== mtaB Threonylcarbamoyladenosine tRNA methylthiotransferase MtaB, Bacillus subtilis [P54462] ==

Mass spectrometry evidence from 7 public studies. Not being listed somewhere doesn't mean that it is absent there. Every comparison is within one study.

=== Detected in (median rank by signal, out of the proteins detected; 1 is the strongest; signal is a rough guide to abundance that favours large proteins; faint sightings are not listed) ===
cultured cells  rank 560 of 1700 (6 studies, 350 to 970)
pellicle biofilm  rank 760 of 2500 (1 study)

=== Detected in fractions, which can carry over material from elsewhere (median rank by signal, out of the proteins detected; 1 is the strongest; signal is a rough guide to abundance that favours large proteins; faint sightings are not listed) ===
cultured cells, soluble fraction  rank 410 of 1700 (1 study)

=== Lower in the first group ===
3% ethanol (60 min) vs untreated — Bacillus subtilis PY79 wild-type cells — 2.4x (n=3)
3% ethanol (60 min) vs untreated, in stressosome deletion strain — Bacillus subtilis PY79 cells with clean deletion of rsbRA-rsbS and all other stressosome components — 2.2x (n=3)
3% ethanol (60 min) vs untreated, in rsbRA/rsbS stop-codon strain — Bacillus subtilis PY79 cells with stop codons in rsbRA and rsbS and deletion of other stressosome components — 2.4x (n=3)
60 min at 54 °C vs before heat shock, wild type — Bacillus subtilis cultures grown in LB medium at 37 °C — 2.1x (n=3)
60 min at 54 °C vs before heat shock, ymcA deletion — Bacillus subtilis cultures grown in LB medium at 37 °C — 2.1x (n=3)
20 h vs 8 h of biofilm growth — pellicle biofilm of Bacillus subtilis NCIB 3610 — 12x (n=3)
32 h vs 8 h of biofilm growth — pellicle biofilm of Bacillus subtilis NCIB 3610 — 15x (n=3)